== tnaA, Tryptophanase in Escherichia coli ==

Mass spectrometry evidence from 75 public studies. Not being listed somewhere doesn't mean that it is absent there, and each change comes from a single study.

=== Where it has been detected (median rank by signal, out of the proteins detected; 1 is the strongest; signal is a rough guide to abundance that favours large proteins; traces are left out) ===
cultured cells (Escherichia coli with Piromyces finnis) [no. 2 of 1600 (1 study)]
adhered cells [no. 4 of 1000 (1 study)]
cultured cells (Escherichia coli with Escherichia phage hildybeyeler) [no. 9 of 2400 (1 study)]
biofilm [no. 11 of 2100 (2 studies, 5 to 17)]
cultured cells [no. 14 of 1700 (58 studies, middle half 3 to 180)]
cultured cells (Escherichia coli with Escherichia virus T7) [no. 91 of 2700 (1 study)]
cultured cells (Escherichia coli with Eggerthella lenta) [no. 130 of 1300 (1 study)]
biofilm (Proteus mirabilis with Escherichia coli with Enterococcus faecalis) [no. 290 of 5700 (1 study)]
biofilm (Proteus mirabilis with Escherichia coli) [no. 310 of 5300 (1 study)]

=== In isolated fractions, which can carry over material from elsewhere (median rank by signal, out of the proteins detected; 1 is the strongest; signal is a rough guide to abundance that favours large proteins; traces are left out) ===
cultured cells, Tris-soluble fraction [no. 1 of 830 (1 study)]
cultured cells, inclusion bodies [no. 2 of 1100 (1 study)]
cultured cells, soluble high molecular weight fraction [no. 3 of 1800 (1 study)]
cultured cells, insoluble fraction [no. 8 of 1500 (4 studies, 4 to 640)]
cultured cells, membrane vesicles, gradient fraction 8 [no. 12 of 2000 (1 study)]
cultured cells, membrane vesicles [no. 14 of 1500 (1 study)]
cultured cells, membrane vesicles, gradient fraction 7 [no. 18 of 2000 (1 study)]
cultured cells, outer membrane vesicles [no. 9 of 210 (1 study)]
cultured cells, membrane vesicles, gradient fraction 10 [no. 21 of 1100 (1 study)]
cultured cells, membrane vesicles, gradient fraction 11 [no. 28 of 1900 (1 study)]
cultured cells, membranes [no. 30 of 2000 (1 study)]
cultured cells, 20S particles [no. 37 of 1100 (1 study)]
cultured cells, membrane vesicles, gradient fraction 6 [no. 51 of 2000 (1 study)]
cultured cells, Tris/Triton X-100-soluble fraction [no. 36 of 820 (1 study)]
cultured cells, 30S ribosomal particles [no. 53 of 1000 (1 study)]
cultured cells, outer membrane [no. 38 of 400 (1 study)]
cultured cells, membrane vesicles, gradient fraction 5 [no. 87 of 2000 (1 study)]
cultured cells, 40S particles [no. 78 of 1000 (1 study)]
cultured cells, membrane vesicles, gradient fraction 4 [no. 120 of 2000 (1 study)]
cultured cells, Tris/SDS-soluble fraction [no. 70 of 650 (1 study)]
cultured cells, 50S ribosomal particles [no. 140 of 860 (1 study)]
cultured cells, protein aggregates [no. 400 of 2400 (1 study)]
cultured cells, soluble fraction [no. 500 of 2100 (1 study)]

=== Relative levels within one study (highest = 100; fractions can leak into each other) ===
fractions of cultured cells: membrane vesicles, gradient fraction 8 100, membrane vesicles 92, membrane vesicles, gradient fraction 10 68, membrane vesicles, gradient fraction 7 68, down to membrane vesicles, gradient fraction 3 31
fractions of cultured cells: Tris-soluble fraction 100, Tris/Triton X-100-soluble fraction 12, Tris/SDS-soluble fraction 5

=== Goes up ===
ssrA deletion vs wild type, mid-log in LB, in Escherichia coli BW25113 cultures: 1.6× (n=3)
ssrA deletion vs wild type, both with pMW118 vector, in Escherichia coli BW25113 cultures carrying the pMW118 vector: 2.6× (n=3)
relA spoT double mutant vs wild type, in Escherichia coli MG1655 cultures grown to mid-log phase: 1.6× (n=3)
40S particles vs 50S particles, both in rneΔMTS strain, in 40S particles from sucrose gradients of Escherichia coli K-12 cells vs 50S ribosomal particles from sucrose gradients of Escherichia coli K-12 cells: 2.1× (n=4)
early stationary phase vs exponential phase, in Escherichia coli K-12 DH5α cells grown in M9LB medium: 4.2× (n=3)
hfq deletion vs wild type, in Escherichia coli K-12 MG1655 cells grown in Gutnick minimal medium and nitrogen-starved for 24 h: 1.9× (n=3)
5x rnpA49 amplification vs rnpA49 parent, both at 30 C, in Escherichia coli K-12 MG1655 cultures: 3.1× (n=2)
5x rnpA49 amplification vs rnpA49 parent, both at 40 C, in Escherichia coli K-12 MG1655 cultures: 3.1× (n=2)
evolved K4Me2 vs K4e parental strain, during mevalonate production, in engineered formatotrophic Escherichia coli K4 strains carrying the mevalonate pathway plasmid: 1.6× (n=4)
K4M* strain vs K4e parental strain, in engineered formatotrophic Escherichia coli K4 strains: 3.2× (n=3)
evolved K4Me1 vs K4e parental strain, in engineered formatotrophic Escherichia coli K4 strains: 5.7× (n=3)
evolved K4Me2 vs K4e parental strain, in engineered formatotrophic Escherichia coli K4 strains: 3.7× (n=3)
stationary phase (22 h) vs exponential phase (3 h), in Escherichia coli BLR(DE3) cells grown in Luria Bertani broth: 2.7× (n=5)

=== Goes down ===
L31 deletion vs wild type, in Escherichia coli K-12 MG1655 cells: 1.8× (n=3)
pta mutant vs wild type, in Escherichia coli cells: 24× (n=3)
aerobic vs anaerobic growth, wild type, in Escherichia coli K-12 MG1655 cells grown in MOPS glucose minimal medium: 4.5× (n=3)
90 min outgrowth vs stationary phase (0 min), in Escherichia coli K-12 cells growing in LB: 6.4× (n=2)
sdsR deletion vs wild type, in Escherichia coli K-12 MG1655 cells grown in Gutnick minimal medium and nitrogen-starved for 24 h: 1.5× (n=3)
nitroxoline-resistant mutant M1 vs wild type, in Escherichia coli ATCC 25922 grown to early stationary phase in Mueller-Hinton broth: 5.9× (n=4)
nitroxoline-resistant mutant M7 vs wild type, in Escherichia coli ATCC 25922 grown to early stationary phase in Mueller-Hinton broth: 7.9× (n=4)
nitroxoline-resistant mutant M10 vs wild type, in Escherichia coli ATCC 25922 grown to early stationary phase in Mueller-Hinton broth: 7.8× (n=4)
lon E240K suppressor vs rnpA49 parent, both at 30 C, in Escherichia coli K-12 MG1655 cultures: 2× (n=2)
lon E240K suppressor vs rnpA49 parent, both at 40 C, in Escherichia coli K-12 MG1655 cultures: 1.9× (n=2)
recA deletion vs wild type, both treated with ciprofloxacin, in Escherichia coli ATCC 25922 cultures in LB medium: 3.6× (n=6)
2,2'-dipyridyl (iron chelation) vs no chelator, in tusA deletion, in Escherichia coli BW25113 cells grown anaerobically in LB with nitrate: 2.1× (n=3)
corramycin (0.125x MIC) vs DMSO, in Escherichia coli ATCC 25922 cells grown in LB to early stationary phase: 2× (n=4)
evolved clones after 18 rounds of adaptive evolution vs starting unevolved strain, in engineered fermentation-deficient Escherichia coli CM15 strain expressing the rBOX fatty-alcohol pathway, grown on glucose in M9 medium: 7.5× (n=3)

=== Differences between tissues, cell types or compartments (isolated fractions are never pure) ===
Tris/Triton X-100-soluble fraction vs Tris-soluble fraction, in Escherichia coli K-12 MG1655 cells grown in LB to early stationary phase: 5.8× lower (n=3)
Tris/SDS-soluble fraction vs Tris-soluble fraction, in Escherichia coli K-12 MG1655 cells grown in LB to early stationary phase: 19× lower (n=3)
outer membrane vesicles vs parent whole bacteria, in Escherichia coli cultured cells: quantified only in OMVs (n=3)